# cratb – Carnitine O-acetyltransferase b in Danio rerio

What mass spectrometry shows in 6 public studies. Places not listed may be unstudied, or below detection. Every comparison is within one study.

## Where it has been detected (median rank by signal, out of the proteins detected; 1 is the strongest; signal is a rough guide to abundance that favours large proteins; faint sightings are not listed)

- ventricle [no. 930 of 5000 (1 study)]
- atrium [no. 990 of 5300 (1 study)]
- PAC2 cells [no. 1100 of 6400 (1 study)]
- embryo [no. 960 of 3800 (1 study)]
- sperm [no. 1200 of 4700 (1 study)]
- liver [no. 1300 of 5200 (1 study)]
- larval trunk [no. 4000 of 5700 (1 study)]

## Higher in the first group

- day 14 (stationary phase) vs day 8 (exponential phase) — zebrafish PAC2 embryonic cell line cultured cells — 1.5x (n=4)
- day 28 (late stationary phase) vs day 4 (early exponential phase) — zebrafish PAC2 embryonic cell line cultured cells — 1.9x (n=3)
- day 18 (early stationary phase) vs day 7 (mid-exponential phase) — zebrafish PAC2 embryonic cell line cultured cells — 1.6x (n=3)